# SPOP (Speckle-type POZ protein) in Homo sapiens [O43791]

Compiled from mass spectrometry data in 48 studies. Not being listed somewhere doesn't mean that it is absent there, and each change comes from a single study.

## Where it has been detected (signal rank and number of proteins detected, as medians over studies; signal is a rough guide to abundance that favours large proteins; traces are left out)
prostate cancer cells — #2500 of 9600 (1 study)
HEK293 cells — #4700 of 8800 (4 studies, 1800 to 6400)
THP-1 macrophages — #4300 of 7100 (1 study)
HCT116 cells — #5300 of 11000 (1 study)
Flp-In T-REx 293 cells — #4700 of 8300 (1 study)
K562 cells — #4500 of 7300 (3 studies, 4000 to 5400)
HEK293T cells — #4700 of 7700 (6 studies, 4500 to 5700)
HaCaT cells — #4600 of 6600 (1 study)
Flp-In 293 cells — #5000 of 7700 (1 study)
1321N1 cells — #6400 of 11000 (1 study)
HT-1080 cells — #6000 of 8900 (1 study)
IMR-90 cells — #6100 of 8800 (1 study)
D283 Med cells — #6400 of 9600 (1 study)
embryoid bodies — #6600 of 9500 (1 study)
LS180 cells — #7100 of 11000 (1 study)
MDA-MB-468 cells — #7400 of 11000 (1 study)
SK-MEL-28 cells — #7600 of 11000 (1 study)

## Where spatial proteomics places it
nucleus — NCI-H1975 cells, NCI-H2009 cells, NCI-H727 cells, Flp-In 293 cells
nucleus, including nucleolus — HCC827 cells, U251 cells

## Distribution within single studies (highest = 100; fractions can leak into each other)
fractions of neural stem cells: cytosol 100, whole 90, nucleus 29
fractions of HEK293T cells: REEP5-positive ER membrane vesicles 100, microsomes 23, whole 9

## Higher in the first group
primary B cells isolated from human peripheral blood and cultured; EBV infection (2 days) vs uninfected: 2.3-fold (n=3)
human HEK293T cells; MLN4924 (2 µM, 6 h) vs DMSO: 2.3-fold (n=3)
human HEK293T cells; MLN4924 (2 µM, 24 h) vs DMSO: 4.8-fold (n=3)
human HEK293T cells; chronic heat stress 39 °C for 1 day vs 37 °C, wild type: 1.6-fold (n=3)
human HEK293T cells; MG132 vs DMSO in cysteine-free medium: quantified only in MG132 cys-free (n=4)
human HFFF-TERT fibroblasts; MG132 (from 2 h after infection) vs no MG132, in vaccinia virus infection at 12 h: 2.5-fold (n=3)
human IMR90 lung fibroblasts; 8 uM Bortezomib (4 h) vs untreated, proliferative cells: 1.5-fold (n=4)
human IMR90 lung fibroblasts; 8 uM Bortezomib (4 h) vs untreated, senescent cells: 1.6-fold (n=4)
human SH-SY5Y neuroblastoma cells; retinoic acid in 10% FBS for 6 days vs undifferentiated: 2.5-fold (n=3)

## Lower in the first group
human Calu-3 cells; SARS-CoV-2 infection (24 h) vs mock: 1.8-fold (n=3)
embryoid bodies differentiated from human H9 embryonic stem cells vs human H9 embryonic stem cells; embryoid body differentiation vs undifferentiated stem cells: 1.6-fold (n=3)
embryoid bodies differentiated from human HS980 embryonic stem cells vs human HS980 embryonic stem cells; embryoid body differentiation vs undifferentiated stem cells: 1.3-fold (n=3)
patient-derived GNS166 glioma stem cells cultured as adherent neural stem cell cultures; 5 µM FRB44 vs untreated: 2.1-fold (n=4)
patient-derived GNS166 glioma stem cells cultured as adherent neural stem cell cultures; 5 µM FRB56 vs untreated: 2-fold (n=4)
human HCC827 lung adenocarcinoma cells; gefitinib-resistant HCC827/GR vs parental HCC827: 1.8-fold (n=3)
human HEK cells with inducible His-tagged SPG7; doxycycline-induced SPG7 E409Q vs uninduced (DMSO): 1.8-fold (n=5)
human HMC3 microglial cells; narciclasine (24 h) vs DMSO: 2-fold (n=3)
proliferative early-passage human IMR90 lung fibroblasts; Inflachromene (5 days) vs untreated: 2.1-fold (n=3)
proliferative early-passage human IMR90 lung fibroblasts; DMAG-17 (3 days) vs untreated: quantified only in untreated (n=3)
proliferative early-passage human IMR90 lung fibroblasts; hydrogen peroxide (2 h, lysed 24 h later) vs untreated: 1.8-fold (n=3)
human iPSC-derived cells carrying doxycycline-inducible NGN2, cultured feeder-free; day 7 of neuronal induction vs undifferentiated iPSCs: quantified only in iPSC (n=3)
human Ff-I01 iPSCs differentiated into hepatocyte-like cells in 2D culture; day 11 of differentiation vs day 0 iPSCs: 1.6-fold (n=3)
human MDA-MB-231 breast cancer cells; palbociclib (7 days) vs DMSO, in serum-containing medium: 1.5-fold (n=2)
human MDA-MB-231 breast cancer cells; palbociclib (7 days) vs DMSO, serum-free medium for the last 24 h: 1.4-fold (n=3)
human PaTu-8902 pancreatic cancer cells; 5 uM brequinar (7 days) vs DMSO: 1.6-fold (n=3)
human PaTu-8988T pancreatic cancer cells; 5 uM brequinar (24 h) vs DMSO: 1.7-fold (n=3)
human PC3 cells; compound T (48 h) vs DMSO: 1.7-fold (n=3)
human SH-SY5Y neuroblastoma cells; differentiation for 10 days vs undifferentiated, wild type: 1.8-fold (n=3)
human SW1222 colorectal cancer cells; hypoxia vs normoxia, both at pH 6.4: 2-fold (n=3)
human SW1222 colorectal cancer cells; acidic pH 6.4 vs pH 7.4, both in hypoxia: 1.7-fold (n=3)
human SW620 colorectal adenocarcinoma cells vs human SW480 colorectal adenocarcinoma cells; SW620 vs SW480 cells: 1.4-fold (n=3)
PMA-differentiated human THP-1 macrophages; MVA infection (4 h) vs mock-infected (4 h): 1.6-fold (n=2)
PMA-differentiated human THP-1 macrophages; MVA infection (12 h) vs mock-infected (12 h): 2-fold (n=2)
PMA-differentiated human THP-1 macrophages; MVA infection with cytosine arabinoside (12 h) vs mock-infected (12 h): 2.1-fold (n=2)

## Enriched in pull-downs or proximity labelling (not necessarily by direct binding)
biotinylated DNA pull-downs from nuclear extracts of human glioblastoma stem cells; IQGAP3 promoter region 1 DNA pull-down vs control pull-down: quantified only in promoter region 1 (n=2)
biotinylated DNA pull-downs from nuclear extracts of human glioblastoma stem cells; IQGAP3 promoter region 2 DNA pull-down vs control pull-down: quantified only in promoter region 2 (n=2)
anti-FLAG pull-downs from human HEK293T cells; Flag-YTHDC1 pull-down vs empty vector pull-down: quantified only in YTHDC1 WT (n=3)
anti-IgG, anti-CXXC1 and anti-SETD1 immunoprecipitations from human multiple myeloma cells; CXXC1 pull-down vs IgG control: quantified only in CXXC1 IP (n=4)

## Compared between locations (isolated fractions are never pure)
Homo sapiens HEK293F cells; nuclear fraction vs cytoplasmic fraction: quantified only in nucleus input (n=4)
human neural stem cells; nucleus vs whole cell input: 3.1-fold lower (n=4)
human neural stem cells; nucleus vs cytosol: 3.5-fold lower (n=4)